Title: Choline/ethanolamine kinase (Chkb), Mus musculus [O55229]

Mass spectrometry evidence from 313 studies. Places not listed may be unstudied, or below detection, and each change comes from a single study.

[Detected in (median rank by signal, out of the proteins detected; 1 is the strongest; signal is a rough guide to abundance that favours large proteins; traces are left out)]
• midbrain; #1300 of 5100 (1 study)
• cortex; #1900 of 6700 (1 study)
• spinal cord; #1800 of 5400 (2 studies, 1300 to 2300)
• jejunum; #2200 of 7600 (2 studies, 1500 to 2900)
• cortical neurons; #2100 of 6900 (3 studies, 1500 to 4700)
• heart left ventricle; #1800 of 5100 (2 studies)
• small intestine; #2100 of 6900 (1 study)
• hypothalamus; #2100 of 6300 (5 studies, 910 to 4200)
• neural retina; #2100 of 6200 (2 studies, 1800 to 2500)
• nucleus pulposus; #1800 of 4300 (1 study)
• MII oocytes; #2000 of 5200 (2 studies, 1600 to 2400)
• glomeruli; #2700 of 9700 (1 study)
• brown adipose tissue; #1900 of 4600 (9 studies, middle half 1600 to 2200)
• cortical astrocytes; #2300 of 6500 (1 study)
• peritoneal macrophages; #2300 of 6800 (1 study)
• lung adenocarcinoma cells; #2100 of 5500 (1 study)
• subcutaneous adipose tissue; #2300 of 6200 (2 studies, 2000 to 2600)
• late 2-cell embryo; #2100 of 5200 (2 studies, 1700 to 2500)
• peripheral nerve; #1600 of 2900 (1 study)
• late 1-cell embryo; #2200 of 5200 (2 studies, 1700 to 2600)
• nucleus accumbens; #2200 of 5400 (1 study)
• preosteoclasts; #2200 of 5600 (1 study)
• thoracic aorta; #2700 of 7900 (1 study)
• MH22a cells; #2500 of 6300 (1 study)
• round spermatids; #2500 of 6100 (2 studies, 2200 to 2800)
• adipose tissue; #2600 of 6500 (1 study)
• distal colon; #2500 of 6000 (1 study)
• C2C12 myotubes; #2000 of 3600 (1 study)
• proximal colon; #2500 of 5900 (1 study)
• ileum; #2600 of 6100 (1 study)
• thalamus; #3100 of 8800 (1 study)
• bone marrow inflammatory monocytes; #2700 of 6700 (1 study)
• muscle stem cells; #2600 of 5900 (2 studies, 1400 to 3700)
• pancreatic islets; #2900 of 7200 (4 studies, 2100 to 3500)
• visceral adipose tissue; #2700 of 6300 (2 studies, 2500 to 2900)
• liver; #2600 of 5700 (53 studies, middle half 2300 to 3100)
• cultured microglia; #2900 of 7000 (1 study)
• NSC-34 cells; #2700 of 6300 (1 study)
• Hoxb8-derived macrophages; #2500 of 5100 (2 studies, 2300 to 2600)
• liver sinusoidal endothelial cells; #2800 of 6500 (1 study)
• corpus callosum; #2500 of 5100 (2 studies, 2400 to 2600)
• mesangial cells; #2100 of 3500 (1 study)
• primary neurons; #3400 of 9200 (1 study)
• liver endothelial cells; #2300 of 4100 (1 study)
• cultured hippocampal neurons; #2400 of 4400 (1 study)
• lung fibroblasts; #3000 of 7100 (1 study)
• forebrain; #3200 of 7600 (1 study)
• retina; #2800 of 5900 (6 studies, 1900 to 3400)
• cerebral cortex; #3000 of 6700 (8 studies, middle half 2800 to 3100)
• oocytes; #2200 of 3700 (3 studies, 1200 to 2600)
• N9 microglia; #2900 of 6300 (1 study)
• testis; #3100 of 7200 (5 studies, 2500 to 3400)
• hippocampus; #2600 of 5100 (22 studies, middle half 2200 to 3300)
• gonadal white adipocytes; #3300 of 7600 (1 study)
• C2C12 cells; #2900 of 6100 (2 studies, 2500 to 3300)
• microglia; #3100 of 6600 (6 studies, 1600 to 4000)
• cerebellum; #3100 of 6500 (4 studies, 2500 to 3500)
• natural killer cells; #2600 of 4600 (2 studies, 2400 to 2800)
• heart; #2900 of 5900 (7 studies, 2000 to 4000)
• skeletal muscle; #3000 of 6100 (2 studies, 1800 to 4200)
• cortical cultures; #2500 of 4200 (1 study)
• colon; #3700 of 8800 (3 studies, 2400 to 4300)
• full-grown oocytes; #2300 of 3400 (1 study)
• bone marrow; #3500 of 7600 (2 studies, 3100 to 3900)
• sciatic nerve; #3200 of 6400 (5 studies, 1900 to 4100)
• alveolar macrophages; #2500 of 4000 (1 study)
• brain; #3100 of 6000 (27 studies, middle half 2500 to 3500)
• E0771 cells; #3100 of 6000 (1 study)
• striatum; #3000 of 5700 (5 studies, 1500 to 3300)
• immortalized macrophages; #2800 of 4900 (1 study)
• NCU10K cells; #2500 of 3600 (1 study)
• lung neutrophils; #2700 of 4200 (1 study)
• soleus muscle; #2900 of 5000 (3 studies, 2100 to 3300)
• lung tumor; #3100 of 5500 (1 study)
• bone marrow-derived macrophages; #3300 of 6200 (7 studies, 2300 to 4200)
• diaphragm; #3300 of 6100 (1 study)
• hepatocytes; #3700 of 7600 (3 studies, 2300 to 5300)
• spleen; #3800 of 8200 (6 studies, 2600 to 5000)
• right ventricle; #2900 of 4800 (2 studies, 2700 to 3100)
• immortalized bone marrow-derived macrophages; #3100 of 5400 (2 studies, 2800 to 3500)
• quadriceps muscle; #2900 of 4700 (2 studies, 2200 to 3600)
• intestine; #2900 of 4500 (3 studies, 930 to 4900)
• glomerular endothelial cells; #2700 of 4000 (1 study)
• cortical cultures (Mus musculus with Human alphaherpesvirus 1); #2700 of 4100 (1 study)
• dorsal root ganglion; #4000 of 8800 (2 studies, 3900 to 4200)
• pancreas; #3700 of 7400 (2 studies, 3400 to 4000)
• splenic red pulp macrophages; #3500 of 6400 (1 study)
• podocytes; #3700 of 7400 (1 study)
• left ventricle; #3000 of 4800 (3 studies, 2800 to 3200)
• kidney; #3400 of 6000 (13 studies, middle half 3200 to 4000)
• cancer-associated fibroblasts; #3300 of 5500 (1 study)
• aorta; #3000 of 4600 (2 studies, 2800 to 3300)
• glomerulus; #3600 of 6300 (3 studies, 2300 to 4500)
• B cells; #3500 of 6000 (1 study)
• activated B cells; #3900 of 7800 (2 studies, 3200 to 4700)
• lung; #3800 of 7300 (8 studies, middle half 2600 to 4400)
• B16-F10 cells; #3800 of 7400 (1 study)
• mast cells; #3700 of 6600 (1 study)
• prefrontal cortex; #3600 of 6300 (2 studies, 3100 to 4100)
• brain endothelial cells; #3600 of 6400 (2 studies, 3500 to 3700)
• stomach; #4000 of 7700 (3 studies, 3900 to 5000)
• RAW264.7 cells; #3400 of 5700 (2 studies, 3100 to 3800)
• IMG microglial cells; #4000 of 7700 (2 studies, 4000 to 4100)
• mini-oocytes; #3500 of 6000 (1 study)
• embryo head; #3900 of 7400 (1 study)
• ML-1 cells; #3800 of 7000 (1 study)
• spinal cord macrophages; #4200 of 8400 (1 study)
• hippocampal neurons; #4100 of 8000 (1 study)
• Hepa 1-6 cells; #4100 of 7800 (1 study)
• gonadal adipose tissue; #3800 of 6400 (1 study)
• pericytes; #3400 of 5000 (1 study)
• MutuDC cells; #3800 of 6400 (1 study)
• CD8+ T cells; #4000 of 7100 (5 studies, 2500 to 5300)
• subcutaneous white adipose tissue; #3800 of 6100 (3 studies, 2900 to 4500)
• epididymal white adipose tissue; #3800 of 6200 (3 studies, 2200 to 4200)
• LLC cells; #3600 of 5500 (1 study)
• B16 cells; #3700 of 5600 (1 study)
• spleen B cells; #3800 of 5900 (2 studies, 3700 to 3900)
• CGR8 cells; #3900 of 6000 (1 study)
• BV-2 cells; #4600 of 8100 (1 study)
• ovary; #4200 of 6900 (2 studies, 3400 to 5000)
• anterior presomitic mesoderm; #4500 of 7800 (1 study)
• large intestine; #4400 of 7300 (1 study)
• embryonic fibroblasts; #4300 of 6900 (9 studies, middle half 4100 to 4700)
• neural progenitor cells; #4100 of 6300 (1 study)
• Ba/F3 cells; #3900 of 5700 (1 study)
• J774A.1 cells; #4000 of 5900 (1 study)
• thymus; #4700 of 7900 (2 studies, 4200 to 5100)
• fibroblasts; #4700 of 7900 (1 study)
• colon epithelial cells; #4500 of 6800 (1 study)
• spermatogonia; #4600 of 7300 (1 study)
• kidney glomerulus; #5100 of 8800 (1 study)
• spermatocytes; #4600 of 7000 (1 study)
• kidney tubules; #4500 of 6600 (1 study)
• posterior presomitic mesoderm; #4900 of 7800 (1 study)
• hematopoietic progenitor cells; #4600 of 6600 (1 study)
• Th2 cells; #4800 of 7100 (1 study)
• CD4+ T cells; #4900 of 7200 (4 studies, 4200 to 5200)
• intestinal epithelial cells; #5000 of 7300 (1 study)
• somites; #5200 of 7800 (1 study)
• hepatoma cells; #5800 of 8600 (1 study)

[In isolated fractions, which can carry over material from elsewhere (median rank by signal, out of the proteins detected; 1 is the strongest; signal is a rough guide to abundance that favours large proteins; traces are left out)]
• hippocampus, cytosol; #2200 of 7800 (1 study)
• cerebral cortex, cytosol; #2400 of 8200 (1 study)

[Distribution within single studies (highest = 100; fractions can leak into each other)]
• sciatic nerve 100, dorsal root ganglion 78, dorsal spinal cord 43, paw skin 35

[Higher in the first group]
• mouse Ba/F3 cells expressing FLT3-ITD with the insertion in the juxtamembrane domain | quizartinib (24 h) vs untreated | 1.5× (n=4)
• mouse Ba/F3 cells expressing FLT3-ITD with the insertion in the tyrosine kinase domain | quizartinib (24 h) vs untreated | 1.9× (n=4)
• cecum of adult female C57BL/6J mice | germ-free vs conventional microbiota | 3.2× (n=7)
• mouse EPP2 pancreatic cancer cells with doxycycline-induced Cas9 | 50 nM rapamycin (40 h) vs DMSO in Elp3 knockout cells | 1.5× (n=5)
• mini-gut organoids grown from mouse Lgr5+ intestinal stem cells in Matrigel | differentiated enterocyte-like state (Wnt inhibition with IWP-2) vs crypt-like state (Wnt stimulation with CHIR99021) | 3.9× (n=3)
• mini-gut organoids grown in Matrigel from mouse Lgr5+ intestinal stem cells | differentiated (Wnt inhibition, IWP-2) vs crypt-like (Wnt stimulation, CHIR99021) | 4× (n=3)
• kidney of adult male C57Bl6 mice | 30% caloric restriction vs ad libitum feeding, both with vehicle | quantified only in restriction + vehicle (n=5)
• cytoplasmic fraction of livers from 3-month-old C57BL/6 mice | hepatocyte-specific Atg7 knockout vs control | 1.8×
• sorted male germ cells from mouse testis | early diplotene vs late pachytene spermatocytes | 1.5× (n=3)
• subcutaneous white adipose tissue of male C57BL/6J mice | cold (5 °C) vs thermoneutral (30 °C), 3 weeks | 1.8× (n=5)

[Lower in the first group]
• primary B cells from mouse lymph nodes, activated in culture | LPS + IL-4 stimulation vs naive | 1.8× (n=3)
• primary B cells from mouse lymph nodes | activated vs naive | 4× (n=3)
• CD19+ B cells sorted from lymph nodes of adult C57BL/6 mice | LPS and IL-4 (24 h) vs naive | 2.3× (n=3)
• B cells purified from lymph nodes of adult C57BL/6 mice | anti-CD40 (40 h) vs naive | 1.8× (n=3)
• B cells purified from lymph nodes of adult C57BL/6 mice | anti-CD40 + IL-4 (40 h) vs naive | 3.7× (n=3)
• B cells purified from lymph nodes of adult C57BL/6 mice | anti-IgM (40 h) vs naive | 2.5× (n=3)
• B cells purified from lymph nodes of adult C57BL/6 mice | anti-IgM + anti-CD40 (40 h) vs naive | 2.5× (n=3); this study has 2 more such comparisons
• mouse embryonic fibroblasts and early iPSC colonies during reprogramming with Yamanaka factors | CYLD-deficient vs wild-type, day 3 of reprogramming | 1.8× (n=3)
• immortalized mouse embryonic fibroblasts | Clpp knockout vs control, both with non-targeting siRNA | quantified only in control (n=3)
• hearts of mice | AAV wild-type Rbm20 vs PBS, in wild-type mice | 1.4× (n=4)
• intestinal epithelial cells isolated from the colon of mice | wild-type Citrobacter rodentium infection vs uninfected | 1.7× (n=2)
• cultured primary mouse mast cells | IgE and IL-33 vs untreated | 1.6× (n=4)
• cultured primary mouse mast cells | IL-4 and IL-33 vs untreated | 2.1× (n=4)
• cultured primary mouse mast cells | IgE, IL-4 and IL-33 vs untreated | 1.8× (n=4)
• mouse MBEC4 brain microvascular endothelial cells | low arginine vs normal arginine medium, both with DMSO | 1.6× (n=3)
• oocytes isolated from mouse ovaries | postnatal day 21 vs day 15 | 1.6× (n=6)
• right ventricle of mice | Pkp2 conditional knockout vs control | 1.3× (n=5)

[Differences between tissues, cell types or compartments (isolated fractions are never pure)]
• Mus musculus | isolated brain endothelial cells vs full brain tissue | 2.1× lower (n=4)
• Mus musculus | dorsal spinal cord vs dorsal root ganglia | 1.7× lower (n=6)
• Mus musculus | liver vs brain | 1.4× higher (n=2)
• Mus musculus | mesangial cells vs endothelial cells | 1.7× higher (n=5)

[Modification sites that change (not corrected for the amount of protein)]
• S39 phosphorylation (O55229): isolated pancreatic islets of mice | norepinephrine (30 min) vs untreated | 1.4× lower (n=3)